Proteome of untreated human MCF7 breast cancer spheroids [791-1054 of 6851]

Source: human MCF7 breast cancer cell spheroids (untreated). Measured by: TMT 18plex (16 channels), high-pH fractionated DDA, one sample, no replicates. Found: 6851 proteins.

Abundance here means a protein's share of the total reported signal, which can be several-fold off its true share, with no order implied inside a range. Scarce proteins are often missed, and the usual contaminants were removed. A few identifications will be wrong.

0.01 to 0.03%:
  AACS Acetoacetyl-CoA synthetase [Q86V21]
  ABHD11 sn-1-specific diacylglycerol lipase ABHD11 [Q8NFV4]
  ACAD9 Complex I assembly factor ACAD9, mitochondrial [Q9H845]
  ACOT1 Acyl-coenzyme A thioesterase 1 [Q86TX2]
  ACOT7 Cytosolic acyl coenzyme A thioester hydrolase [O00154]
  ACTR2 Actin-related protein 2 [P61160]
  AFG3L2 Mitochondrial inner membrane m-AAA protease component AFG3L2 [Q9Y4W6]
  AK1 Adenylate kinase isoenzyme 1 [P00568]
  AK3 GTP:AMP phosphotransferase AK3, mitochondrial [Q9UIJ7]
  AK4 Adenylate kinase 4, mitochondrial [P27144]
  AKAP9 A-kinase anchor protein 9 [Q99996]
  AKR1A1 Aldo-keto reductase family 1 member A1 [P14550]
  AKR1C2 Aldo-keto reductase family 1 member C2 [P52895]
  AKT1 RAC-alpha serine/threonine-protein kinase [P31749]
  ALDH6A1 Methylmalonate-semialdehyde/malonate-semialdehyde dehydrogenase [acylating], mitochondrial [Q02252]
  ALDH7A1 Alpha-aminoadipic semialdehyde dehydrogenase [P49419]
  ALDH9A1 4-trimethylaminobutyraldehyde dehydrogenase [P49189]
  ALDOC Fructose-bisphosphate aldolase C [P09972]
  API5 Apoptosis inhibitor 5 [Q9BZZ5]
  ARFGAP2 ADP-ribosylation factor GTPase-activating protein 2 [Q8N6H7]
  ARFGEF2 Brefeldin A-inhibited guanine nucleotide-exchange protein 2 [Q9Y6D5]
  ARL8A ADP-ribosylation factor-like protein 8A [Q96BM9]
  ARPC1A Actin-related protein 2/3 complex subunit 1A [Q92747]
  ARPC5 Actin-related protein 2/3 complex subunit 5 [O15511]
  ASCC3 Activating signal cointegrator 1 complex subunit 3 [Q8N3C0]
  ASL Argininosuccinate lyase [P04424]
  ATOX1 Copper transport protein ATOX1 [O00244]
  ATP13A1 Endoplasmic reticulum transmembrane helix translocase [Q9HD20]
  ATP1B1 Sodium/potassium-transporting ATPase subunit beta-1 [P05026]
  ATP2B1 Plasma membrane calcium-transporting ATPase 1 [P20020]
  ATP5PO ATP synthase peripheral stalk subunit OSCP, mitochondrial [P48047]
  ATP6V1A V-type proton ATPase catalytic subunit A [P38606]
  BAG3 BAG family molecular chaperone regulator 3 [O95817]
  BAG6 Large proline-rich protein BAG6 [P46379]
  BUB3 Mitotic checkpoint protein BUB3 [O43684]
  CA2 Carbonic anhydrase 2 [P00918]
  CAPN2 Calpain-2 catalytic subunit [P17655]
  CAPNS1 Calpain small subunit 1 [P04632]
  CAPZA1 F-actin-capping protein subunit alpha-1 [P52907]
  CBR1 Carbonyl reductase [NADPH] 1 [P16152]
  CBS Cystathionine beta-synthase [P35520]
  CCDC47 PAT complex subunit CCDC47 [Q96A33]
  CDC5L Cell division cycle 5-like protein [Q99459]
  CDV3 Protein CDV3 homolog [Q9UKY7]
  CETN2 Centrin-2 [P41208]
  CFDP1 Craniofacial development protein 1 [Q9UEE9]
  CHMP2A Charged multivesicular body protein 2a [O43633]
  CHMP2B Charged multivesicular body protein 2b [Q9UQN3]
  CHMP3 Charged multivesicular body protein 3 [Q9Y3E7]
  CLIC3 Chloride intracellular channel protein 3 [O95833]
  CLINT1 Clathrin interactor 1 [Q14677]
  CLUH Clustered mitochondria protein homolog [O75153]
  COPS2 COP9 signalosome complex subunit 2 [P61201]
  CORO1C Coronin-1C [Q9ULV4]
  CPNE3 Copine-3 [O75131]
  CPSF7 Cleavage and polyadenylation specificity factor subunit 7 [Q8N684]
  CRABP2 Cellular retinoic acid-binding protein 2 [P29373]
  CSK Tyrosine-protein kinase CSK [P41240]
  CSRP1 Cysteine and glycine-rich protein 1 [P21291]
  CSTF3 Cleavage stimulation factor subunit 3 [Q12996]
  CUL3 Cullin-3 [Q13618]
  DDX18 ATP-dependent RNA helicase DDX18 [Q9NVP1]
  DDX19A ATP-dependent RNA helicase DDX19A [Q9NUU7]
  DDX21 Nucleolar RNA helicase 2 [Q9NR30]
  DDX27 Probable ATP-dependent RNA helicase DDX27 [Q96GQ7]
  DEK Protein DEK [P35659]
  DKC1 H/ACA ribonucleoprotein complex subunit DKC1 [O60832]
  DNAJA2 DnaJ homolog subfamily A member 2 [O60884]
  DNAJB11 DnaJ homolog subfamily B member 11 [Q9UBS4]
  DNAJC13 DnaJ homolog subfamily C member 13 [O75165]
  DNPEP Aspartyl aminopeptidase [Q9ULA0]
  DRG2 Developmentally-regulated GTP-binding protein 2 [P55039]
  DTYMK Thymidylate kinase [P23919]
  DYNC1LI1 Cytoplasmic dynein 1 light intermediate chain 1 [Q9Y6G9]
  EBNA1BP2 Probable rRNA-processing protein EBP2 [Q99848]
  ECE1 Endothelin-converting enzyme 1 [P42892]
  EEF1D Elongation factor 1-delta [P29692]
  EIF3D Eukaryotic translation initiation factor 3 subunit D [O15371]
  EIF3I Eukaryotic translation initiation factor 3 subunit I [Q13347]
  EIF4A2 Eukaryotic initiation factor 4A-II [Q14240]
  ELAVL1 ELAV-like protein 1 [Q15717]
  EML2 Echinoderm microtubule-associated protein-like 2 [O95834]
  ENO2 Gamma-enolase [P09104]
  ENSA Alpha-endosulfine [O43768]
  EPB41L2 Band 4.1-like protein 2 [O43491]
  EPS8L2 Epidermal growth factor receptor kinase substrate 8-like protein 2 [Q9H6S3]
  ERGIC1 Endoplasmic reticulum-Golgi intermediate compartment protein 1 [Q969X5]
  ERMP1 Endoplasmic reticulum metallopeptidase 1 [Q7Z2K6]
  ERO1A ERO1-like protein alpha [Q96HE7]
  FH Fumarate hydratase, mitochondrial [P07954]
  FKBP5 Peptidyl-prolyl cis-trans isomerase FKBP5 [Q13451]
  FLII Protein flightless-1 homolog [Q13045]
  FUS RNA-binding protein FUS [P35637]
  GBF1 Golgi-specific brefeldin A-resistance guanine nucleotide exchange factor 1 [Q92538]
  GDI1 Rab GDP dissociation inhibitor alpha [P31150]
  GEMIN5 Gem-associated protein 5 [Q8TEQ6]
  GET3 ATPase GET3 [O43681]
  GET4 Golgi to ER traffic protein 4 homolog [Q7L5D6]
  GLOD4 Glyoxalase domain-containing protein 4 [Q9HC38]
  GNA13 Guanine nucleotide-binding protein subunit alpha-13 [Q14344]
  GOLGA5 Golgin subfamily A member 5 [Q8TBA6]
  GOT1 Aspartate aminotransferase, cytoplasmic [P17174]
  GRIPAP1 GRIP1-associated protein 1 [Q4V328]
  GSR Glutathione reductase, mitochondrial [P00390]
  H1-0 Histone H1.0 [P07305]
  H1-10 Histone H1.10 [Q92522]
  HACD2 Very-long-chain (3R)-3-hydroxyacyl-CoA dehydratase 2 [Q6Y1H2]
  HDGFL2 Hepatoma-derived growth factor-related protein 2 [Q7Z4V5]
  HGS Hepatocyte growth factor-regulated tyrosine kinase substrate [O14964]
  HM13 Signal peptide peptidase [Q8TCT9]
  HMGB2 High mobility group protein B2 [P26583]
  HSPA4L Heat shock 70 kDa protein 4L [O95757]
  IDH3A Isocitrate dehydrogenase [NAD] subunit alpha, mitochondrial [P50213]
  IGF2R Cation-independent mannose-6-phosphate receptor [P11717]
  IPO4 Importin-4 [Q8TEX9]
  IPO5 Importin-5 [O00410]
  ITGB1 Integrin beta-1 [P05556]
  JPT2 Jupiter microtubule associated homolog 2 [Q9H910]
  KDM3B Lysine-specific demethylase 3B [Q7LBC6]
  KLC2 Kinesin light chain 2 [Q9H0B6]
  KPNA6 Importin subunit alpha-7 [O60684]
  LGALS3BP Galectin-3-binding protein [Q08380]
  LMAN1 Protein ERGIC-53 [P49257]
  LXN Latexin [Q9BS40]
  MAP2K1 Dual specificity mitogen-activated protein kinase kinase 1 [Q02750]
  MAPRE1 Microtubule-associated protein RP/EB family member 1 [Q15691]
  MCM2 DNA replication licensing factor MCM2 [P49736]
  ME1 NADP-dependent malic enzyme [P48163]
  MIA3 Transport and Golgi organization protein 1 homolog [Q5JRA6]
  MOGS Mannosyl-oligosaccharide glucosidase [Q13724]
  MOV10 Helicase MOV-10 [Q9HCE1]
  MRTO4 mRNA turnover protein 4 homolog [Q9UKD2]
  MSH2 DNA mismatch repair protein Msh2 [P43246]
  MSH6 DNA mismatch repair protein Msh6 [P52701]
  MVP Major vault protein [Q14764]
  MYBBP1A Myb-binding protein 1A [Q9BQG0]
  MYEF2 Myelin expression factor 2 [Q9P2K5]
  NAMPT Nicotinamide phosphoribosyltransferase [P43490]
  NAP1L1 Nucleosome assembly protein 1-like 1 [P55209]
  NARS1 Asparagine--tRNA ligase, cytoplasmic [O43776]
  NCBP1 Nuclear cap-binding protein subunit 1 [Q09161]
  NDUFV1 NADH dehydrogenase [ubiquinone] flavoprotein 1, mitochondrial [P49821]
  NOP2 28S rRNA (cytosine(4447)-C(5))-methyltransferase [P46087]
  NOP56 Nucleolar protein 56 [O00567]
  NSFL1C NSFL1 cofactor p47 [Q9UNZ2]
  NUCB2 Nucleobindin-2 [P80303]
  NUP107 Nuclear pore complex protein Nup107 [P57740]
  NUP133 Nuclear pore complex protein Nup133 [Q8WUM0]
  NUP205 Nuclear pore complex protein Nup205 [Q92621]
  NUP98 Nuclear pore complex protein Nup98-Nup96 [P52948]
  OGA Protein O-GlcNAcase [O60502]
  OS9 Protein OS-9 [Q13438]
  P4HA2 Prolyl 4-hydroxylase subunit alpha-2 [O15460]
  PACSIN3 Protein kinase C and casein kinase substrate in neurons protein 3 [Q9UKS6]
  PAPSS2 Bifunctional 3'-phosphoadenosine 5'-phosphosulfate synthase 2 [O95340]
  PC Pyruvate carboxylase, mitochondrial [P11498]
  PCMT1 Protein-L-isoaspartate(D-aspartate) O-methyltransferase [P22061]
  PCYOX1 Prenylcysteine oxidase 1 [Q9UHG3]
  PCYT2 Ethanolamine-phosphate cytidylyltransferase [Q99447]
  PFDN6 Prefoldin subunit 6 [O15212]
  PFN2 Profilin-2 [P35080]
  PGM3 Phosphoacetylglucosamine mutase [O95394]
  PKP3 Plakophilin-3 [Q9Y446]
  POLR2B DNA-directed RNA polymerase II subunit RPB2 [P30876]
  PPCS Phosphopantothenate--cysteine ligase [Q9HAB8]
  PPP2CB Serine/threonine-protein phosphatase 2A catalytic subunit beta isoform [P62714]
  PREP Prolyl endopeptidase [P48147]
  PRKAR1A cAMP-dependent protein kinase type I-alpha regulatory subunit [P10644]
  PRMT5 Protein arginine N-methyltransferase 5 [O14744]
  PSIP1 PC4 and SFRS1-interacting protein [O75475]
  PSMA3 Proteasome subunit alpha type-3 [P25788]
  PSMA5 Proteasome subunit alpha type-5 [P28066]
  PSMB6 Proteasome subunit beta type-6 [P28072]
  PSMC5 26S proteasome regulatory subunit 8 [P62195]
  PTGES3 Prostaglandin E synthase 3 [Q15185]
  RAB13 Ras-related protein Rab-13 [P51153]
  RAB21 Ras-related protein Rab-21 [Q9UL25]
  RAB8A Ras-related protein Rab-8A [P61006]
  RABEP1 Rab GTPase-binding effector protein 1 [Q15276]
  RANGAP1 Ran GTPase-activating protein 1 [P46060]
  RBM10 RNA-binding protein 10 [P98175]
  RBM12 RNA-binding protein 12 [Q9NTZ6]
  RBM25 RNA-binding protein 25 [P49756]
  RBM4 RNA-binding protein 4 [Q9BWF3]
  REEP5 Receptor expression-enhancing protein 5 [Q00765]
  RMDN1 Regulator of microtubule dynamics protein 1 [Q96DB5]
  ROCK1 Rho-associated protein kinase 1 [Q13464]
  ROCK2 Rho-associated protein kinase 2 [O75116]
  RPL10 Large ribosomal subunit protein uL16 [P27635]
  RPL27A Large ribosomal subunit protein uL15 [P46776]
  RPL36 Large ribosomal subunit protein eL36 [Q9Y3U8]
  RPL37 Large ribosomal subunit protein eL37 [P61927]
  RPL38 Large ribosomal subunit protein eL38 [P63173]
  RPLP2 Large ribosomal subunit protein P2 [P05387]
  RPS15 Small ribosomal subunit protein uS19 [P62841]
  RPS15A Small ribosomal subunit protein uS8 [P62244]
  RPS5 Small ribosomal subunit protein uS7 [P46782]
  RPS6KA3 Ribosomal protein S6 kinase alpha-3 [P51812]
  RPS6KB1 Ribosomal protein S6 kinase beta-1 [P23443]
  RPS7 Small ribosomal subunit protein eS7 [P62081]
  RUVBL1 RuvB-like 1 [Q9Y265]
  S100A10 Protein S100-A10 [P60903]
  SARNP SAP domain-containing ribonucleoprotein [P82979]
  SCYL1 N-terminal kinase-like protein [Q96KG9]
  SEC13 Protein SEC13 homolog [P55735]
  SEC61A1 Protein transport protein Sec61 subunit alpha isoform 1 [P61619]
  SEC63 Translocation protein SEC63 homolog [Q9UGP8]
  SERPINA3 Alpha-1-antichymotrypsin [P01011]
  SET Protein SET [Q01105]
  SF3A3 Splicing factor 3A subunit 3 [Q12874]
  SH3BGRL Adapter SH3BGRL [O75368]
  SHTN1 Shootin-1 [A0MZ66]
  SLC12A2 Solute carrier family 12 member 2 [P55011]
  SLC3A2 Amino acid transporter heavy chain SLC3A2 [P08195]
  SLTM SAFB-like transcription modulator [Q9NWH9]
  SMARCA4 SWI/SNF-related matrix-associated actin-dependent regulator of chromatin subfamily A member 4 [P51532]
  SMARCC1 SWI/SNF complex subunit SMARCC1 [Q92922]
  SMARCD2 SWI/SNF-related matrix-associated actin-dependent regulator of chromatin subfamily D member 2 [Q92925]
  SMS Spermine synthase [P52788]
  SNW1 SNW domain-containing protein 1 [Q13573]
  SNX2 Sorting nexin-2 [O60749]
  SNX5 Sorting nexin-5 [Q9Y5X3]
  SRPRA Signal recognition particle receptor subunit alpha [P08240]
  SRSF7 Serine/arginine-rich splicing factor 7 [Q16629]
  SRSF9 Serine/arginine-rich splicing factor 9 [Q13242]
  SSBP1 Single-stranded DNA-binding protein, mitochondrial [Q04837]
  STAU1 Double-stranded RNA-binding protein Staufen homolog 1 [O95793]
  STK24 Serine/threonine-protein kinase 24 [Q9Y6E0]
  SUB1 Activated RNA polymerase II transcriptional coactivator p15 [P53999]
  SUCLA2 Succinate--CoA ligase [ADP-forming] subunit beta, mitochondrial [Q9P2R7]
  SUGT1 Protein SGT1 homolog [Q9Y2Z0]
  SYAP1 Synapse-associated protein 1 [Q96A49]
  TBCB Tubulin-folding cofactor B [Q99426]
  TCEAL4 Transcription elongation factor A protein-like 4 [Q96EI5]
  TES Testin [Q9UGI8]
  THOC2 THO complex subunit 2 [Q8NI27]
  THUMPD1 THUMP domain-containing protein 1 [Q9NXG2]
  TKFC Triokinase/FMN cyclase [Q3LXA3]
  TMED4 Transmembrane emp24 domain-containing protein 4 [Q7Z7H5]
  TPD52 Tumor protein D52 [P55327]
  TPD52L2 Tumor protein D54 [O43399]
  TPP2 Tripeptidyl-peptidase 2 [P29144]
  TRA2B Transformer-2 protein homolog beta [P62995]
  TRIR Telomerase RNA component interacting RNase [Q9BQ61]
  TSN Translin [Q15631]
  TUBB3 Tubulin beta-3 chain [Q13509]
  TWF1 Twinfilin-1 [Q12792]
  TXNRD1 Thioredoxin reductase 1, cytoplasmic [Q16881]
  UQCRQ Cytochrome b-c1 complex subunit 8 [O14949]
  USP10 Ubiquitin carboxyl-terminal hydrolase 10 [Q14694]
  USP14 Ubiquitin carboxyl-terminal hydrolase 14 [P54578]
  USP32 Ubiquitin carboxyl-terminal hydrolase 32 [Q8NFA0]
  VBP1 Prefoldin subunit 3 [P61758]
  VPS26A Vacuolar protein sorting-associated protein 26A [O75436]
  VPS45 Vacuolar protein sorting-associated protein 45 [Q9NRW7]
  VPS4A Vacuolar protein sorting-associated protein 4A [Q9UN37]
  WARS1 Tryptophan--tRNA ligase, cytoplasmic [P23381]
  WASHC5 WASH complex subunit 5 [Q12768]
  XPNPEP1 Xaa-Pro aminopeptidase 1 [Q9NQW7]
  XPO5 Exportin-5 [Q9HAV4]
  YKT6 Synaptobrevin homolog YKT6 [O15498]
  ZC3H15 Zinc finger CCCH domain-containing protein 15 [Q8WU90]
  ZC3H18 Zinc finger CCCH domain-containing protein 18 [Q86VM9]
  ZC3HAV1 Zinc finger CCCH-type antiviral protein 1 [Q7Z2W4]